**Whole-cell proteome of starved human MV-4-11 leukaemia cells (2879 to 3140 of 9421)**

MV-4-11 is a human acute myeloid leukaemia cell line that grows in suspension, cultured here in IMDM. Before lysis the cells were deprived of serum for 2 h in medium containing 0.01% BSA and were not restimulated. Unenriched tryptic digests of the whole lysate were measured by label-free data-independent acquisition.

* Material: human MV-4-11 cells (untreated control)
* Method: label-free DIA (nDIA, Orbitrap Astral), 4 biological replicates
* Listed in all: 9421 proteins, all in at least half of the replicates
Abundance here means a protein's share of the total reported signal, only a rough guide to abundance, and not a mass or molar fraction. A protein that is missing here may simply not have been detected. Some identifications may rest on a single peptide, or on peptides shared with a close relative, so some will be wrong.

Rank	Gene name	Name	Share (ppm)	Detected in
2879	FLOT1	Flotillin-1	52	4/4
2880	PLXNB2	Plexin-B2	52	4/4
2881	UBXN6	UBX domain-containing protein 6	51	4/4
2882	FLNC	Filamin-C	51	4/4
2883	EHD2	EH domain-containing protein 2	51	4/4
2884	RIF1	Telomere-associated protein RIF1	51	4/4
2885	THOC5	THO complex subunit 5	51	4/4
2886	VAC14	Protein VAC14 homolog	51	4/4
2887	STK25	Serine/threonine-protein kinase 25	51	4/4
2888	IFI35	Interferon-induced 35 kDa protein	51	4/4
2889	MAPRE2	Microtubule-associated protein RP/EB family member 2	51	4/4
2890	USP19	Ubiquitin carboxyl-terminal hydrolase 19	51	4/4
2891	CHMP1B	Charged multivesicular body protein 1b	51	4/4
2892	C5orf22	UPF0489 protein C5orf22	51	4/4
2893	PSMB9	Proteasome subunit beta type-9	51	4/4
2894	HIGD1A	HIG1 domain family member 1A, mitochondrial	51	4/4
2895	SYAP1	Synapse-associated protein 1	51	4/4
2896	ANKFY1	Rabankyrin-5	51	4/4
2897	ASPSCR1	Tether containing UBX domain for GLUT4	51	4/4
2898	ISCA2	Iron-sulfur cluster assembly 2 homolog, mitochondrial	51	4/4
2899	DDX41	Probable ATP-dependent RNA helicase DDX41	51	4/4
2900	CCDC12	Coiled-coil domain-containing protein 12	51	4/4
2901	DOCK8	Dedicator of cytokinesis protein 8	51	4/4
2902	EFL1	Elongation factor-like GTPase 1	51	4/4
2903	NEK7	Serine/threonine-protein kinase Nek7	51	4/4
2904	STAG2	Cohesin subunit SA-2	51	4/4
2905	VPS33A	Vacuolar protein sorting-associated protein 33A	51	4/4
2906	DDX54	ATP-dependent RNA helicase DDX54	51	4/4
2907	UTP20	Small subunit processome component 20 homolog	51	4/4
2908	UQCR10	Cytochrome b-c1 complex subunit 9	51	4/4
2909	NOL6	Nucleolar protein 6	51	4/4
2910	PALM2AKAP2	PALM2-AKAP2 fusion protein	51	4/4
2911	CHTF18	Chromosome transmission fidelity protein 18 homolog	51	4/4
2912	UBFD1	Ubiquitin domain-containing protein UBFD1	51	4/4
2913	MTX1	Metaxin-1	51	4/4
2914	PWP1	Periodic tryptophan protein 1 homolog	51	4/4
2915	ASDURF	ASNSD1 upstream open reading frame protein	51	4/4
2916	SLIT1	Slit homolog 1 protein	51	4/4
2917	CNIH4	Protein cornichon homolog 4	51	4/4
2918	RTF2	Replication termination factor 2	51	4/4
2919	TACC1	Transforming acidic coiled-coil-containing protein 1	51	4/4
2920	NME3	Nucleoside diphosphate kinase 3	51	4/4
2921	ATP6V0C	V-type proton ATPase 16 kDa proteolipid subunit c	50	4/4
2922	RPRD1A	Regulation of nuclear pre-mRNA domain-containing protein 1A	50	4/4
2923	PPM1F	Protein phosphatase 1F	50	4/4
2924	MTA1	Metastasis-associated protein MTA1	50	4/4
2925	HVCN1	Voltage-gated hydrogen channel 1	50	4/4
2926	DENR	Density-regulated protein	50	4/4
2927	HACL1	2-hydroxyacyl-CoA lyase 1	50	4/4
2928	CAMK2G	Calcium/calmodulin-dependent protein kinase type II subunit gamma	50	4/4
2929	ADAM10	Disintegrin and metalloproteinase domain-containing protein 10	50	4/4
2930	STAMBP	STAM-binding protein	50	4/4
2931	PICALM	Phosphatidylinositol-binding clathrin assembly protein	50	4/4
2932	COQ9	Ubiquinone biosynthesis protein COQ9, mitochondrial	50	4/4
2933	ARHGEF18	Rho guanine nucleotide exchange factor 18	50	4/4
2934	ARGLU1	Arginine and glutamate-rich protein 1	50	4/4
2935	NFKB1	Nuclear factor NF-kappa-B p105 subunit	50	4/4
2936	PNPLA8	Calcium-independent phospholipase A2-gamma	50	4/4
2937	TRIM22	E3 ubiquitin-protein ligase TRIM22	50	4/4
2938	POLR2L	DNA-directed RNA polymerases I, II, and III subunit RPABC5	50	4/4
2939	NMD3	60S ribosomal export protein NMD3	50	4/4
2940	NDRG2	Protein NDRG2	50	4/4
2941	PTPN23	Tyrosine-protein phosphatase non-receptor type 23	50	4/4
2942	SLC39A3	Zinc transporter ZIP3	50	4/4
2943	ZC3HC1	Zinc finger C3HC-type protein 1	50	4/4
2944	PLCG2	1-phosphatidylinositol 4,5-bisphosphate phosphodiesterase gamma-2	50	4/4
2945	CASP6	Caspase-6	50	4/4
2946	PTK2B	Protein-tyrosine kinase 2-beta	50	4/4
2947	RNF114	E3 ubiquitin-protein ligase RNF114	50	4/4
2948	PNPLA6	Patatin-like phospholipase domain-containing protein 6	50	4/4
2949	VIPAS39	Spermatogenesis-defective protein 39 homolog	50	4/4
2950	MRPL2	Large ribosomal subunit protein uL2m	50	4/4
2951	APIP	Methylthioribulose-1-phosphate dehydratase	50	4/4
2952	GPAA1	GPI-anchor transamidase component GPAA1	50	4/4
2953	PPIL4	Peptidyl-prolyl cis-trans isomerase-like 4	50	4/4
2954	EPN1	Epsin-1	50	4/4
2955	TRRAP	Transformation/transcription domain-associated protein	50	4/4
2956	ARL6IP4	ADP-ribosylation factor-like protein 6-interacting protein 4	50	4/4
2957	WAC	WW domain-containing adapter protein with coiled-coil	50	4/4
2958	VPS36	Vacuolar protein-sorting-associated protein 36	50	4/4
2959	SCLY	Selenocysteine lyase	50	4/4
2960	GCLC	Glutamate--cysteine ligase catalytic subunit	50	4/4
2961	MMTAG2	Multiple myeloma tumor-associated protein 2	50	4/4
2962	HECTD4	Probable E3 ubiquitin-protein ligase HECTD4	50	4/4
2963	SEC11C	Signal peptidase complex catalytic subunit SEC11C	50	4/4
2964	TXNIP	Thioredoxin-interacting protein	49	4/4
2965	PAM16	Mitochondrial import inner membrane translocase subunit TIM16	49	4/4
2966	P3H1	Prolyl 3-hydroxylase 1	49	4/4
2967	MGAT2	Alpha-1,6-mannosyl-glycoprotein 2-beta-N-acetylglucosaminyltransferase	49	4/4
2968	ACAP2	Arf-GAP with coiled-coil, ANK repeat and PH domain-containing protein 2	49	4/4
2969	NUDT19	Acyl-coenzyme A diphosphatase NUDT19	49	4/4
2970	TTC38	Tetratricopeptide repeat protein 38	49	4/4
2971	NDUFA3	NADH dehydrogenase [ubiquinone] 1 alpha subcomplex subunit 3	49	4/4
2972	HTATSF1	17S U2 SnRNP complex component HTATSF1	49	4/4
2973	CD82	CD82 antigen	49	4/4
2974	SQSTM1	Sequestosome-1	49	4/4
2975	SLC27A4	Long-chain fatty acid transport protein 4	49	4/4
2976	NADK2	NAD kinase 2, mitochondrial	49	4/4
2977	MCCC1	Methylcrotonoyl-CoA carboxylase subunit alpha, mitochondrial	49	4/4
2978	LAMTOR2	Ragulator complex protein LAMTOR2	49	4/4
2979	CCDC25	Coiled-coil domain-containing protein 25	49	4/4
2980	NDUFA7	NADH dehydrogenase [ubiquinone] 1 alpha subcomplex subunit 7	49	4/4
2981	ATP2B3	Plasma membrane calcium-transporting ATPase 3	49	4/4
2982	MED15	Mediator of RNA polymerase II transcription subunit 15	49	4/4
2983	DBT	Lipoamide acyltransferase component of branched-chain alpha-keto acid dehydrogenase complex, mitochondrial	49	4/4
2984	TONSL	Tonsoku-like protein	49	4/4
2985	FTO	Alpha-ketoglutarate-dependent dioxygenase FTO	49	4/4
2986	RPS6KA4	Ribosomal protein S6 kinase alpha-4	49	4/4
2987	SHOC2	Leucine-rich repeat protein SHOC-2	49	4/4
2988	NUDT16L1	Tudor-interacting repair regulator protein	49	4/4
2989	EIF2B2	Translation initiation factor eIF2B subunit beta	49	4/4
2990	GNA15	Guanine nucleotide-binding protein subunit alpha-15	49	4/4
2991	ATG4B	Cysteine protease ATG4B	49	4/4
2992	SMAD2	Mothers against decapentaplegic homolog 2	49	4/4
2993	KEAP1	Kelch-like ECH-associated protein 1	49	4/4
2994	RMND1	Required for meiotic nuclear division protein 1 homolog	49	4/4
2995	TXNL4A	Thioredoxin-like protein 4A	49	4/4
2996	CST3	Cystatin-C	49	4/4
2997	RAB6D	Ras-related protein Rab-6D	49	4/4
2998	CEP170	Centrosomal protein of 170 kDa	49	4/4
2999	EMC4	ER membrane protein complex subunit 4	49	4/4
3000	ELF1	ETS-related transcription factor Elf-1	49	4/4
3001	DCTN3	Dynactin subunit 3	49	4/4
3002	SMPD4	Sphingomyelin phosphodiesterase 4	49	4/4
3003	QTRT2	Queuine tRNA-ribosyltransferase accessory subunit 2	49	4/4
3004	VCPIP1	Deubiquitinating protein VCPIP1	49	4/4
3005	SMAP	Small acidic protein	49	4/4
3006	HCCS	Holocytochrome c-type synthase	48	4/4
3007	RAB3GAP1	Rab3 GTPase-activating protein catalytic subunit	48	4/4
3008	NRBP1	Nuclear receptor-binding protein	48	4/4
3009	DDX51	ATP-dependent RNA helicase DDX51	48	4/4
3010	ERGIC3	Endoplasmic reticulum-Golgi intermediate compartment protein 3	48	4/4
3011	POMP	Proteasome maturation protein	48	4/4
3012	BCAT1	Branched-chain-amino-acid aminotransferase, cytosolic	48	4/4
3013	ZNF622	Cytoplasmic 60S subunit biogenesis factor ZNF622	48	4/4
3014	TWF1	Twinfilin-1	48	4/4
3015	SLX9	Ribosome biogenesis protein SLX9 homolog	48	4/4
3016	MYD88	Myeloid differentiation primary response protein MyD88	48	4/4
3017	CERS2	Ceramide synthase 2	48	4/4
3018	SGPL1	Sphingosine-1-phosphate lyase 1	48	4/4
3019	TRMT5	tRNA (guanine(37)-N(1))-methyltransferase	48	4/4
3020	HDAC6	Protein deacetylase HDAC6	48	4/4
3021	ACTR1B	Beta-centractin	48	4/4
3022	AUP1	Lipid droplet-regulating VLDL assembly factor AUP1	48	4/4
3023	TOR1AIP2	Torsin-1A-interacting protein 2	48	4/4
3024	CFH	Complement factor H	48	2/4
3025	MYO18A	Unconventional myosin-XVIIIa	48	4/4
3026	TRIM33	E3 ubiquitin-protein ligase TRIM33	48	4/4
3027	NOL9	Polynucleotide 5'-hydroxyl-kinase NOL9	48	4/4
3028	UBXN7	UBX domain-containing protein 7	48	4/4
3029	PPP2R5E	Serine/threonine-protein phosphatase 2A 56 kDa regulatory subunit epsilon isoform	48	4/4
3030	COA4	Cytochrome c oxidase assembly factor 4 homolog, mitochondrial	48	4/4
3031	TBC1D10B	TBC1 domain family member 10B	48	4/4
3032	CIAO2B	Cytosolic iron-sulfur assembly component 2B	48	4/4
3033	DUSP12	Dual specificity protein phosphatase 12	48	4/4
3034	MRPS33	Small ribosomal subunit protein mS33	48	4/4
3035	NOP53	Ribosome biogenesis protein NOP53	48	4/4
3036	ZC3H14	Zinc finger CCCH domain-containing protein 14	48	4/4
3037	RPP40	Ribonuclease P protein subunit p40	48	4/4
3038	SWAP70	Switch-associated protein 70	48	4/4
3039	MON2	Protein MON2 homolog	48	4/4
3040	MRPL18	Large ribosomal subunit protein uL18m	48	4/4
3041	SNF8	Vacuolar-sorting protein SNF8	47	4/4
3042	PUM1	Pumilio homolog 1	47	4/4
3043	THUMPD1	THUMP domain-containing protein 1	47	4/4
3044	UQCC5	Ubiquinol-cytochrome c reductase complex assembly factor 5	47	4/4
3045	IRF2BP1	Interferon regulatory factor 2-binding protein 1	47	4/4
3046	MRPS35	Small ribosomal subunit protein mS35	47	4/4
3047	ALAD	Delta-aminolevulinic acid dehydratase	47	4/4
3048	MMGT1	ER membrane protein complex subunit 5	47	4/4
3049	RBM12B	RNA-binding protein 12B	47	4/4
3050	AGL	Glycogen debranching enzyme	47	4/4
3051	MRPS9	Small ribosomal subunit protein uS9m	47	4/4
3052	SEC24B	Protein transport protein Sec24B	47	4/4
3053	RPS6KA1	Ribosomal protein S6 kinase alpha-1	47	4/4
3054	NPC2	NPC intracellular cholesterol transporter 2	47	4/4
3055	SASH3	SAM and SH3 domain-containing protein 3	47	4/4
3056	H3C15	Histone H3.2	47	4/4
3057	SMAP1	Stromal membrane-associated protein 1	47	4/4
3058	SZRD1	SUZ RNA-binding domain-containing	47	4/4
3059	FNBP1	Formin-binding protein 1	47	4/4
3060	MAP2K3	Dual specificity mitogen-activated protein kinase kinase 3	47	4/4
3061	FCGR1BP	Putative high affinity immunoglobulin gamma Fc receptor IB	47	4/4
3062	FAM136A	Protein FAM136A	47	4/4
3063	RPRD2	Regulation of nuclear pre-mRNA domain-containing protein 2	47	4/4
3064	TMEM97	Sigma intracellular receptor 2	47	4/4
3065	HSF1	Heat shock factor protein 1	47	4/4
3066	WDR33	pre-mRNA 3' end processing protein WDR33	47	4/4
3067	LRPAP1	Alpha-2-macroglobulin receptor-associated protein	47	4/4
3068	UAP1	UDP-N-acetylhexosamine pyrophosphorylase	47	4/4
3069	GOLT1B	Vesicle transport protein GOT1B	47	4/4
3070	TPRKB	EKC/KEOPS complex subunit TPRKB	47	4/4
3071	TOMM7	Mitochondrial import receptor subunit TOM7 homolog	47	4/4
3072	HARS2	Histidine--tRNA ligase, mitochondrial	47	4/4
3073	NKRF	NF-kappa-B-repressing factor	47	4/4
3074	SNRNP27	U4/U6.U5 small nuclear ribonucleoprotein 27 kDa protein	47	4/4
3075	INTS7	Integrator complex subunit 7	47	4/4
3076	EEFSEC	Selenocysteine-specific elongation factor	47	4/4
3077	CHAF1B	Chromatin assembly factor 1 subunit B	47	4/4
3078	LEMD2	LEM domain-containing protein 2	47	4/4
3079	FKBP5	Peptidyl-prolyl cis-trans isomerase FKBP5	47	4/4
3080	HMGCS2	Hydroxymethylglutaryl-CoA synthase, mitochondrial	47	4/4
3081	TARS2	Threonine--tRNA ligase, mitochondrial	47	4/4
3082	TIMM23	Mitochondrial import inner membrane translocase subunit Tim23	47	4/4
3083	FOXK1	Forkhead box protein K1	47	4/4
3084	GINS2	DNA replication complex GINS protein PSF2	47	4/4
3085	DCAF8	DDB1- and CUL4-associated factor 8	46	4/4
3086	TBC1D13	TBC1 domain family member 13	46	4/4
3087	WTAP	Pre-mRNA-splicing regulator WTAP	46	4/4
3088	TMED1	Transmembrane emp24 domain-containing protein 1	46	4/4
3089	RPIA	Ribose-5-phosphate isomerase	46	4/4
3090	ATPAF1	ATP synthase mitochondrial F1 complex assembly factor 1	46	4/4
3091	NECAP2	Adaptin ear-binding coat-associated protein 2	46	4/4
3092	WDR4	tRNA (guanine-N(7)-)-methyltransferase non-catalytic subunit WDR4	46	4/4
3093	PARN	Poly(A)-specific ribonuclease PARN	46	4/4
3094	STAT2	Signal transducer and activator of transcription 2	46	4/4
3095	MDC1	Mediator of DNA damage checkpoint protein 1	46	4/4
3096	COG6	Conserved oligomeric Golgi complex subunit 6	46	4/4
3097	CPD	Carboxypeptidase D	46	4/4
3098	TPX2	Targeting protein for Xklp2	46	4/4
3099	INPP5D	Phosphatidylinositol 3,4,5-trisphosphate 5-phosphatase 1	46	4/4
3100	UQCC1	Ubiquinol-cytochrome c reductase complex assembly factor 1	46	4/4
3101	UTP3	Something about silencing protein 10	46	4/4
3102	METTL3	N(6)-adenosine-methyltransferase catalytic subunit METTL3	46	4/4
3103	C11orf68	UPF0696 protein C11orf68	46	4/4
3104	ANKHD1	Ankyrin repeat and KH domain-containing protein 1	46	4/4
3105	LARP4	La-related protein 4	46	4/4
3106	CWC27	Spliceosome-associated protein CWC27 homolog	46	4/4
3107	PPP4R1	Serine/threonine-protein phosphatase 4 regulatory subunit 1	46	4/4
3108	PIK3R1	Phosphatidylinositol 3-kinase regulatory subunit alpha	46	4/4
3109	NADSYN1	Glutamine-dependent NAD(+) synthetase	46	4/4
3110	ITGB5	Integrin beta-5	46	4/4
3111	E2F5	Transcription factor E2F5	46	4/4
3112	CRTAP	Cartilage-associated protein	46	4/4
3113	RBM15B	Putative RNA-binding protein 15B	46	4/4
3114	ESRRB	Steroid hormone receptor ERR2	46	4/4
3115	TIMM8B	Mitochondrial import inner membrane translocase subunit Tim8 B	46	4/4
3116	SLC35B2	Adenosine 3'-phospho 5'-phosphosulfate transporter 1	46	4/4
3117	ZMYND8	MYND-type zinc finger-containing chromatin reader ZMYND8	46	4/4
3118	TMEM11	Transmembrane protein 11, mitochondrial	46	4/4
3119	APOBR	Apolipoprotein B receptor	46	4/4
3120	RGS10	Regulator of G-protein signaling 10	46	4/4
3121	ATXN3	Ataxin-3	46	4/4
3122	XPO4	Exportin-4	46	4/4
3123	REXO2	Oligoribonuclease, mitochondrial	46	4/4
3124	RUNX1	Runt-related transcription factor 1	46	4/4
3125	DOCK6	Dedicator of cytokinesis protein 6	46	4/4
3126	WDR46	WD repeat-containing protein 46	46	4/4
3127	FUCA1	Tissue alpha-L-fucosidase	46	4/4
3128	PHF23	PHD finger protein 23	46	4/4
3129	MAVS	Mitochondrial antiviral-signaling protein	46	4/4
3130	MTCH1	Mitochondrial carrier homolog 1	46	4/4
3131	SRPK1	SRSF protein kinase 1	46	4/4
3132	ATG9A	Autophagy-related protein 9A	46	4/4
3133	OSBPL9	Oxysterol-binding protein-related protein 9	46	4/4
3134	MED12	Mediator of RNA polymerase II transcription subunit 12	46	4/4
3135	SPAG7	Sperm-associated antigen 7	45	4/4
3136	SKIC3	Superkiller complex protein 3	45	4/4
3137	TRIP11	Thyroid receptor-interacting protein 11	45	4/4
3138	ERCC2	General transcription and DNA repair factor IIH helicase subunit XPD	45	4/4
3139	GAMT	Guanidinoacetate N-methyltransferase	45	4/4
3140	MT-CYB	Cytochrome b	45	4/4